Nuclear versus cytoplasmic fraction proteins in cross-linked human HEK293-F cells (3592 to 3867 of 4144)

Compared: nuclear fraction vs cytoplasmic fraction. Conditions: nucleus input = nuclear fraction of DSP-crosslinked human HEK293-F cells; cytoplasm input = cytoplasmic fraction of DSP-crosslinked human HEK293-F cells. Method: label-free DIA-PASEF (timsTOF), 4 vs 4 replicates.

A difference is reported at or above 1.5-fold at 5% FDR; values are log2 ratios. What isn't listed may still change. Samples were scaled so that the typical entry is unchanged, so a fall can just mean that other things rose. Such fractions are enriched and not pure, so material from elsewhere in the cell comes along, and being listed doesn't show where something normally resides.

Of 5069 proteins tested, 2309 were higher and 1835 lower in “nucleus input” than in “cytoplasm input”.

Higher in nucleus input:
gene name	accession	protein name	log2 ratio	same direction in
MRPS12	O15235	Small ribosomal subunit protein uS12m	+1.0	4/4
PCBP2	Q15366	Poly(rC)-binding protein 2	+1.0	4/4
MRPL34	Q9BQ48	Large ribosomal subunit protein bL34m	+1.0	4/4
CUTC	Q9NTM9	Copper homeostasis protein cutC homolog	+1.0	4/4
PLEKHA7	A0A8V8TMS3	Pleckstrin homology domain-containing family A member 7	+1.0	4/4
POLR3D	P05423	DNA-directed RNA polymerase III subunit RPC4	+1.0	4/4
ALKBH2	Q6NS38	DNA oxidative demethylase ALKBH2	+1.0	3/3
GADD45GIP1	Q8TAE8	Large ribosomal subunit protein mL64	+1.0	4/4
SPECC1L	Q69YQ0	Cytospin-A	+1.0	4/4
YY1	P25490	Transcriptional repressor protein YY1	+1.0	4/4
SETMAR	Q53H47	Histone-lysine N-methyltransferase SETMAR	+1.0	4/4
MAN1A1	P33908	Mannosyl-oligosaccharide 1,2-alpha-mannosidase IA	+1.0	4/4
TEPSIN	A0A1B0GV70	AP-4 complex accessory subunit Tepsin	+1.0	2/2
CSNK2B	P67870	Casein kinase II subunit beta	+1.0	4/4
AFDN	H0Y8U8	Afadin	+1.0	4/4
SOAT1	P35610	Sterol O-acyltransferase 1	+1.0	4/4
LSM5	Q9Y4Y9	U6 snRNA-associated Sm-like protein LSm5	+1.0	4/4
POLD1	P28340	DNA polymerase delta catalytic subunit	+1.0	4/4
MRPL48	Q96GC5	Large ribosomal subunit protein mL48	+1.0	4/4
MRPL55	Q7Z7F7	Large ribosomal subunit protein mL55	+1.0	4/4
TDP2	O95551	Tyrosyl-DNA phosphodiesterase 2	+1.0	4/4
CDK5RAP2	Q96SN8	CDK5 regulatory subunit-associated protein 2	+1.0	2/2
PREB	Q9HCU5	Guanine nucleotide-exchange factor SEC12	+1.0	4/4
FANCA	O15360	Fanconi anemia group A protein	+1.0	4/4
GPKOW	Q92917	G-patch domain and KOW motifs-containing protein	+1.0	4/4
MMGT1	Q8N4V1	ER membrane protein complex subunit 5	+1.0	4/4
KPNA1	P52294	Importin subunit alpha-5	+1.0	4/4
PPP1R12C	Q9BZL4	Protein phosphatase 1 regulatory subunit 12C	+1.0	4/4
POLR3F	Q9H1D9	DNA-directed RNA polymerase III subunit RPC6	+1.0	4/4
ACTBL2	Q562R1	Beta-actin-like protein 2	+1.0	4/4
DDB2	Q92466	DNA damage-binding protein 2	+1.0	4/4
GTF2E2	P29084	Transcription initiation factor IIE subunit beta	+1.0	4/4
CMSS1	Q9BQ75	Protein CMSS1	+1.0	4/4
TIMM17B	O60830	Mitochondrial import inner membrane translocase subunit Tim17-B	+1.0	2/2
ZNF511	Q8NB15	Zinc finger protein 511	+1.0	4/4
YJU2	Q9BW85	Splicing factor YJU2	+1.0	4/4
MRPL21	Q7Z2W9	Large ribosomal subunit protein bL21m	+1.0	4/4
POLR3K	Q9Y2Y1	DNA-directed RNA polymerase III subunit RPC10	+1.0	4/4
CGN	Q9P2M7	Cingulin	+1.0	4/4
ARB2A	Q8WUF8	Cotranscriptional regulator ARB2A	+1.0	4/4
ARPC1A	Q92747	Actin-related protein 2/3 complex subunit 1A	+1.0	4/4
CCNYL1	Q8N7R7	Cyclin-Y-like protein 1	+1.0	2/2
CPNE8	Q86YQ8	Copine-8	+1.0	4/4
HIP1	O00291	Huntingtin-interacting protein 1	+1.0	4/4
SMAD5	Q99717	Mothers against decapentaplegic homolog 5	+1.0	4/4
PPIL3	Q9H2H8	Peptidyl-prolyl cis-trans isomerase-like 3	+1.0	4/4
PPIH	O43447	Peptidyl-prolyl cis-trans isomerase H	+1.0	4/4
MRPL15	Q9P015	Large ribosomal subunit protein uL15m	+1.0	4/4
POLR3C	Q9BUI4	DNA-directed RNA polymerase III subunit RPC3	+1.0	4/4
ATP6V0D1	P61421	V-type proton ATPase subunit d 1	+1.0	4/4
TMEM43	Q9BTV4	Transmembrane protein 43	+1.0	4/4
BUB1	O43683	Mitotic checkpoint serine/threonine-protein kinase BUB1	+1.0	4/4
METTL14	Q9HCE5	N(6)-adenosine-methyltransferase non-catalytic subunit METTL14	+1.0	4/4
SMAD1	Q15797	Mothers against decapentaplegic homolog 1	+1.0	4/4
PCNT	O95613	Pericentrin	+1.0	4/4
CADM4	Q8NFZ8	Cell adhesion molecule 4	+1.0	2/2
MRPS35	P82673	Small ribosomal subunit protein mS35	+1.0	4/4
BET1	O15155	BET1 homolog	+1.0	4/4
RBM38	Q9H0Z9	RNA-binding protein 38	+1.0	4/4
PPP1R12A	O14974	Protein phosphatase 1 regulatory subunit 12A	+1.0	4/4
HTATSF1	O43719	17S U2 SnRNP complex component HTATSF1	+1.0	4/4
USP28	Q96RU2	Ubiquitin carboxyl-terminal hydrolase 28	+1.0	4/4
LRCH2	Q5VUJ6	Leucine-rich repeat and calponin homology domain-containing protein 2	+1.0	4/4
TMUB1	Q9BVT8	Transmembrane and ubiquitin-like domain-containing protein 1	+1.0	3/3
MRPL16	Q9NX20	Large ribosomal subunit protein uL16m	+1.0	4/4
CNNM3	Q8NE01	Metal transporter CNNM3	+1.0	4/4
PPP1R18	Q6NYC8	Phostensin	+1.0	4/4
PNO1	Q9NRX1	RNA-binding protein PNO1	+0.9	4/4
SIPA1	Q96FS4	Signal-induced proliferation-associated protein 1	+0.9	3/3
MRPL4	Q9BYD3	Large ribosomal subunit protein uL4m	+0.9	4/4
DDX3X	O00571	ATP-dependent RNA helicase DDX3X	+0.9	4/4
ORC6	Q9Y5N6	Origin recognition complex subunit 6	+0.9	4/4
GINS1	Q14691	DNA replication complex GINS protein PSF1	+0.9	4/4
MRPL30	Q8TCC3	Large ribosomal subunit protein uL30m	+0.9	4/4
LRRC41	Q15345	Leucine-rich repeat-containing protein 41	+0.9	4/4
RABL3	Q5HYI8	Rab-like protein 3	+0.9	4/4
POLE3	Q9NRF9	DNA polymerase epsilon subunit 3	+0.9	4/4
OTUD5	Q96G74	OTU domain-containing protein 5	+0.9	3/3
XPO1	O14980	Exportin-1	+0.9	4/4
NCL	P19338	Nucleolin	+0.9	4/4
KIF14	Q15058	Kinesin-like protein KIF14	+0.9	4/4
HOMER1	Q86YM7	Homer protein homolog 1	+0.9	4/4
LACTB	P83111	Serine beta-lactamase-like protein LACTB, mitochondrial	+0.9	4/4
CD44	P16070	CD44 antigen	+0.9	4/4
SKP2	Q13309	S-phase kinase-associated protein 2	+0.9	4/4
MPP2	Q14168	MAGUK p55 subfamily member 2	+0.9	4/4
SRP9	P49458	Signal recognition particle 9 kDa protein	+0.9	4/4
MRPS16	Q9Y3D3	Small ribosomal subunit protein bS16m	+0.9	4/4
RAD51D	O75771	DNA repair protein RAD51 homolog 4	+0.9	4/4
CUL4B	Q13620	Cullin-4B	+0.9	4/4
NAV1	Q8NEY1	Neuron navigator 1	+0.9	3/3
SMC4	Q9NTJ3	Structural maintenance of chromosomes protein 4	+0.9	4/4
SIPA1L2	Q9P2F8	Signal-induced proliferation-associated 1-like protein 2	+0.9	4/4
CORO1C	Q9ULV4	Coronin-1C	+0.9	4/4
A0A6Q8PF18	A0A6Q8PF18	Tripartite motif-containing protein 2	+0.9	4/4
TPM3	A0A087WWU8	Tropomyosin 3	+0.9	4/4
PLEKHA5	Q9HAU0	Pleckstrin homology domain-containing family A member 5	+0.9	3/3
RNF113A	O15541	E3 ubiquitin-protein ligase RNF113A	+0.9	4/4
AURKA	O14965	Aurora kinase A	+0.9	4/4
EFNB1	P98172	Ephrin-B1	+0.9	4/4
MPG	P29372	DNA-3-methyladenine glycosylase	+0.9	4/4
ZNF787	Q6DD87	Zinc finger protein 787	+0.9	4/4
PRIM2	A0A5F9ZHU7	DNA primase large subunit	+0.9	4/4
CSNK2A2	P19784	Casein kinase II subunit alpha'	+0.9	4/4
MRPS7	Q9Y2R9	Small ribosomal subunit protein uS7m	+0.9	4/4
QSOX2	Q6ZRP7	Sulfhydryl oxidase 2	+0.9	4/4
FAM98B	Q52LJ0	Protein FAM98B	+0.9	4/4
UBE2I	P63279	SUMO-conjugating enzyme UBC9	+0.9	4/4
MYH10	P35580	Myosin-10	+0.9	4/4
NAA40	Q86UY6	N-alpha-acetyltransferase 40	+0.9	4/4
MGMT	P16455	Methylated-DNA--protein-cysteine methyltransferase	+0.9	4/4
SBNO1	A3KN83	Protein strawberry notch homolog 1	+0.9	4/4
CENPM	Q9NSP4	Centromere protein M	+0.9	4/4
CALD1	E7EX44	Caldesmon 1	+0.9	4/4
SCO2	O43819	Protein SCO2 homolog, mitochondrial	+0.9	3/3
MACF1	H3BQK9	Microtubule actin crosslinking factor 1	+0.9	4/4
SPINDOC	Q9BUA3	Spindlin interactor and repressor of chromatin-binding protein	+0.9	4/4
MRPL41	Q8IXM3	Large ribosomal subunit protein mL41	+0.9	4/4
ATP5PO	P48047	ATP synthase peripheral stalk subunit OSCP, mitochondrial	+0.9	4/4
SLC12A2	P55011	Solute carrier family 12 member 2	+0.9	4/4
CKAP2L	Q8IYA6	Cytoskeleton-associated protein 2-like	+0.9	4/4
SEPTIN5	Q99719	Septin-5	+0.8	2/2
ATP5MK	Q96IX5	ATP synthase F(0) complex subunit k, mitochondrial	+0.8	4/4
GINS3	Q9BRX5	DNA replication complex GINS protein PSF3	+0.8	4/4
CAPZB	P47756	F-actin-capping protein subunit beta	+0.8	4/4
TRIM4	Q9C037	E3 ubiquitin-protein ligase TRIM4	+0.8	2/2
CHST14	Q8NCH0	Carbohydrate sulfotransferase 14	+0.8	4/4
ARPC5L	Q9BPX5	Actin-related protein 2/3 complex subunit 5-like protein	+0.8	4/4
SMC2	O95347	Structural maintenance of chromosomes protein 2	+0.8	4/4
STXBP4	Q6ZWJ1	Syntaxin-binding protein 4	+0.8	4/4
ANGEL2	Q5VTE6	Protein angel homolog 2	+0.8	4/4
MRPS34	P82930	Small ribosomal subunit protein mS34	+0.8	4/4
DPY19L1	A0A1B0GW05	Dpy-19 like C-mannosyltransferase 1	+0.8	4/4
MTX1	Q13505	Metaxin-1	+0.8	4/4
MRPL1	Q9BYD6	Large ribosomal subunit protein uL1m	+0.8	4/4
LRRC1	Q9BTT6	Leucine-rich repeat-containing protein 1	+0.8	4/4
MRPL22	Q9NWU5	Large ribosomal subunit protein uL22m	+0.8	4/4
SACS	Q9NZJ4	Sacsin	+0.8	4/4

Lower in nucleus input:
gene name	accession	protein	log2 ratio	same direction in
PRKAG1	P54619	5'-AMP-activated protein kinase subunit gamma-1	-0.9	4/4
DYNLT3	P51808	Dynein light chain Tctex-type 3	-0.9	4/4
PSMD9	O00233	26S proteasome non-ATPase regulatory subunit 9	-0.9	4/4
ATP1A1	P05023	Sodium/potassium-transporting ATPase subunit alpha-1	-0.9	4/4
COPS2	P61201	COP9 signalosome complex subunit 2	-0.9	4/4
RPL28	P46779	Large ribosomal subunit protein eL28	-0.9	4/4
PARVB	Q9HBI1	Beta-parvin	-0.9	3/3
RPL8	P62917	Large ribosomal subunit protein uL2	-0.9	4/4
SMN1	Q16637	Survival motor neuron protein	-0.9	4/4
PSMA4	P25789	Proteasome subunit alpha type-4	-0.9	4/4
PLS1	Q14651	Plastin-1	-0.9	4/4
RPL32	P62910	Large ribosomal subunit protein eL32	-0.9	4/4
RPS28	P62857	Small ribosomal subunit protein eS28	-0.9	4/4
CNOT3	O75175	CCR4-NOT transcription complex subunit 3	-0.9	4/4
RPL3	P39023	Large ribosomal subunit protein uL3	-0.9	4/4
MAPRE2	Q15555	Microtubule-associated protein RP/EB family member 2	-0.9	4/4
ASCC1	A0A5F9ZHP1	Activating signal cointegrator 1 complex subunit 1	-0.9	4/4
PIK3R4	Q99570	Phosphoinositide 3-kinase regulatory subunit 4	-0.9	4/4
RPS5	P46782	Small ribosomal subunit protein uS7	-0.9	4/4
CDK16	Q00536	Cyclin-dependent kinase 16	-0.9	2/2
LSM12	Q3MHD2	Protein LSM12	-0.9	4/4
OTULIN	Q96BN8	Ubiquitin thioesterase otulin	-0.9	2/2
PSMB6	P28072	Proteasome subunit beta type-6	-0.9	4/4
RACK1	P63244	Small ribosomal subunit protein RACK1	-0.9	4/4
EI24	O14681	Etoposide-induced protein 2.4 homolog	-0.9	4/4
ADRM1	Q16186	Proteasomal ubiquitin receptor ADRM1	-0.9	4/4
PICK1	Q9NRD5	PRKCA-binding protein	-0.9	4/4
ACTR10	Q9NZ32	Actin-related protein 10	-0.9	4/4
MAP3K20	Q9NYL2	Mitogen-activated protein kinase kinase kinase 20	-0.9	2/2
RAN	P62826	GTP-binding nuclear protein Ran	-0.9	4/4
TBC1D23	Q9NUY8	TBC1 domain family member 23	-0.8	3/3
SUPV3L1	Q8IYB8	ATP-dependent RNA helicase SUPV3L1, mitochondrial	-0.8	3/3
SCD5	Q86SK9	Stearoyl-CoA desaturase 5	-0.8	2/2
ATP2B1	P20020	Plasma membrane calcium-transporting ATPase 1	-0.8	4/4
GTPBP8	Q8N3Z3	GTP-binding protein 8	-0.8	2/2
ZWILCH	Q9H900	Protein zwilch homolog	-0.8	4/4
PLCB3	Q01970	1-phosphatidylinositol 4,5-bisphosphate phosphodiesterase beta-3	-0.8	2/2
CKAP5	Q14008	Cytoskeleton-associated protein 5	-0.8	4/4
GRIPAP1	Q4V328	GRIP1-associated protein 1	-0.8	4/4
PSMC3	P17980	26S proteasome regulatory subunit 6A	-0.8	4/4
COPS6	Q7L5N1	COP9 signalosome complex subunit 6	-0.8	4/4
PRKAB1	Q9Y478	5'-AMP-activated protein kinase subunit beta-1	-0.8	3/3
SRPRA	P08240	Signal recognition particle receptor subunit alpha	-0.8	4/4
TRMT5	Q32P41	tRNA (guanine(37)-N(1))-methyltransferase	-0.8	4/4
PSMD6	Q15008	26S proteasome non-ATPase regulatory subunit 6	-0.8	4/4
DCTN2	Q13561	Dynactin subunit 2	-0.8	4/4
DNAAF5	Q86Y56	Dynein axonemal assembly factor 5	-0.8	4/4
VPS53	Q5VIR6	Vacuolar protein sorting-associated protein 53 homolog	-0.8	4/4
VPS4B	O75351	Vacuolar protein sorting-associated protein 4B	-0.8	4/4
MVB12A	Q96EY5	Multivesicular body subunit 12A	-0.8	4/4
RPL27A	P46776	Large ribosomal subunit protein uL15	-0.8	4/4
ZNF598	Q86UK7	E3 ubiquitin-protein ligase ZNF598	-0.8	3/3
ATP6V1D	Q9Y5K8	V-type proton ATPase subunit D	-0.8	4/4
BPNT2	Q9NX62	Golgi-resident adenosine 3',5'-bisphosphate 3'-phosphatase	-0.8	2/2
ATP5F1E/ATP5F1EP2	P56381	ATP synthase F(1) complex subunit epsilon, mitochondrial	-0.8	2/2
PSMD3	O43242	26S proteasome non-ATPase regulatory subunit 3	-0.8	4/4
TUBG1	P23258	Tubulin gamma-1 chain	-0.8	4/4
ROCK2	O75116	Rho-associated protein kinase 2	-0.8	4/4
MTOR	P42345	Serine/threonine-protein kinase mTOR	-0.8	4/4
RUFY1	Q96T51	RUN and FYVE domain-containing protein 1	-0.8	4/4
ALKBH4	Q9NXW9	Alpha-ketoglutarate-dependent dioxygenase alkB homolog 4	-0.8	3/3
CC2D1B	Q5T0F9	Coiled-coil and C2 domain-containing protein 1B	-0.8	3/3
P3H4	Q92791	Endoplasmic reticulum protein SC65	-0.8	4/4
BCR	P11274	Breakpoint cluster region protein	-0.8	3/3
PRKAA1	Q13131	5'-AMP-activated protein kinase catalytic subunit alpha-1	-0.8	4/4
GGA2	Q9UJY4	ADP-ribosylation factor-binding protein GGA2	-0.8	4/4
RPL36AL	Q969Q0	Ribosomal protein eL42-like	-0.8	4/4
RPL24	P83731	Large ribosomal subunit protein eL24	-0.8	4/4
CNOT6	Q9ULM6	CCR4-NOT transcription complex subunit 6	-0.8	3/3
UFD1	Q92890	Ubiquitin recognition factor in ER-associated degradation protein 1	-0.8	4/4
AGAP3	Q96P47	Arf-GAP with GTPase, ANK repeat and PH domain-containing protein 3	-0.8	4/4
RPS9	P46781	Small ribosomal subunit protein uS4	-0.8	4/4
DCTN5	Q9BTE1	Dynactin subunit 5	-0.8	4/4
ARRB2	P32121	Beta-arrestin-2	-0.8	3/3
TTC5	Q8N0Z6	Tetratricopeptide repeat protein 5	-0.8	2/2
PSMD13	Q9UNM6	26S proteasome non-ATPase regulatory subunit 13	-0.8	4/4
SDHB	P21912	Succinate dehydrogenase [ubiquinone] iron-sulfur subunit, mitochondrial	-0.8	4/4
RPL7	P18124	Large ribosomal subunit protein uL30	-0.8	4/4
VPS51	Q9UID3	Vacuolar protein sorting-associated protein 51 homolog	-0.8	4/4
IGBP1	P78318	Immunoglobulin-binding protein 1	-0.8	4/4
WASF2	Q9Y6W5	Actin-binding protein WASF2	-0.8	4/4
TSG101	Q99816	Tumor susceptibility gene 101 protein	-0.8	4/4
ELMO2	Q96JJ3	Engulfment and cell motility protein 2	-0.8	4/4
EPPK1	P58107	Epiplakin	-0.8	4/4
NCAPG	Q9BPX3	Condensin complex subunit 3	-0.8	4/4
NUCB2	P80303	Nucleobindin-2	-0.8	4/4
EIPR1	Q53HC9	EARP and GARP complex-interacting protein 1	-0.8	4/4
PSMC1	P62191	26S proteasome regulatory subunit 4	-0.8	4/4
SH3PXD2B	A1X283	SH3 and PX domain-containing protein 2B	-0.8	3/3
RPL12	P30050	Large ribosomal subunit protein uL11	-0.8	4/4
FAM3C	Q92520	Protein FAM3C	-0.8	3/3
RALGAPB	Q86X10	Ral GTPase-activating protein subunit beta	-0.8	4/4
RDX	P35241	Radixin	-0.8	4/4
TRAPPC13	A5PLN9	Trafficking protein particle complex subunit 13	-0.8	2/2
PURB	Q96QR8	Transcriptional regulator protein Pur-beta	-0.8	4/4
FBXO22	Q8NEZ5	F-box only protein 22	-0.8	4/4
SAMHD1	Q9Y3Z3	Deoxynucleoside triphosphate triphosphohydrolase SAMHD1	-0.8	4/4
TTC28	Q96AY4	Tetratricopeptide repeat protein 28	-0.8	4/4
EPS15	P42566	Epidermal growth factor receptor substrate 15	-0.8	4/4
UBL4A	P11441	Ubiquitin-like protein 4A	-0.8	3/3
RAB6B	Q9NRW1	Ras-related protein Rab-6B	-0.8	4/4
PABIR2	G1UD79	PABIR family member 2	-0.8	2/2
DCAF8	Q5TAQ9	DDB1- and CUL4-associated factor 8	-0.8	4/4
ABL2	P42684	Tyrosine-protein kinase ABL2	-0.8	2/2
CEP78	A0A2R8Y7A4	Centrosomal protein of 78 kDa	-0.8	2/2
RPL13A	P40429	Large ribosomal subunit protein uL13	-0.8	4/4
DNM2	P50570	Dynamin-2	-0.8	4/4
ANKHD1	Q8IWZ3	Ankyrin repeat and KH domain-containing protein 1	-0.8	4/4
COMMD1	Q8N668	COMM domain-containing protein 1	-0.8	4/4
UBE2E2	Q96LR5	Ubiquitin-conjugating enzyme E2 E2	-0.8	4/4
RMC1	Q96DM3	Regulator of MON1-CCZ1 complex	-0.8	2/2
STUB1	Q9UNE7	E3 ubiquitin-protein ligase CHIP	-0.8	4/4
SORBS3	O60504	Vinexin	-0.8	4/4
MAP7D1	Q3KQU3	MAP7 domain-containing protein 1	-0.7	4/4
C8orf33	Q9H7E9	UPF0488 protein C8orf33	-0.7	4/4
CSE1L	P55060	Exportin-2	-0.7	4/4
FKBP5	Q13451	Peptidyl-prolyl cis-trans isomerase FKBP5	-0.7	4/4
LIMS1	P48059	LIM and senescent cell antigen-like-containing domain protein 1	-0.7	4/4
ZW10	O43264	Centromere/kinetochore protein zw10 homolog	-0.7	4/4
TXLNA	P40222	Alpha-taxilin	-0.7	4/4
INPP4A	Q96PE3	Inositol polyphosphate-4-phosphatase type I A	-0.7	4/4
RPL38	P63173	Large ribosomal subunit protein eL38	-0.7	4/4
GRSF1	Q12849	G-rich sequence factor 1	-0.7	4/4
TNIK	Q9UKE5	TRAF2 and NCK-interacting protein kinase	-0.7	4/4
CIAO1	O76071	Probable cytosolic iron-sulfur protein assembly protein CIAO1	-0.7	4/4
RPL5	P46777	Large ribosomal subunit protein uL18	-0.7	4/4
STRIP1	Q5VSL9	Striatin-interacting protein 1	-0.7	4/4
ESYT1	Q9BSJ8	Extended synaptotagmin-1	-0.7	4/4
PBK	Q96KB5	Lymphokine-activated killer T-cell-originated protein kinase	-0.7	4/4
DHX57	Q6P158	Putative ATP-dependent RNA helicase DHX57	-0.7	4/4
WDR73	Q6P4I2	Integrator complex assembly factor WDR73	-0.7	4/4
SMG9	Q9H0W8	Nonsense-mediated mRNA decay factor SMG9	-0.7	2/2
ATP6V1E1	P36543	V-type proton ATPase subunit E 1	-0.7	4/4
AFG2A	Q8NB90	ATPase family gene 2 protein homolog A	-0.7	4/4
CC2D1A	Q6P1N0	Coiled-coil and C2 domain-containing protein 1A	-0.7	4/4
AP1S2	P56377	AP-1 complex subunit sigma-2	-0.7	4/4
PSMD2	Q13200	26S proteasome non-ATPase regulatory subunit 2	-0.7	4/4
RPL21	P46778	Large ribosomal subunit protein eL21	-0.7	4/4